**TG 18:1_38:8**

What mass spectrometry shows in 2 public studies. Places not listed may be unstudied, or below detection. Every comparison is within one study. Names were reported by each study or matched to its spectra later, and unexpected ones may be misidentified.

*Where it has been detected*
liver (Mus musculus) — 1 study
liver tumor (Mus musculus) — 1 study

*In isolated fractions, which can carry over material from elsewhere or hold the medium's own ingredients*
SH-SY5Y cells, endolysosomes (Homo sapiens) — 1 study

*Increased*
liver of adult male C57BL/6N mice | high fat diet vs control diet, both PBS injected | 7.9-fold (n=4)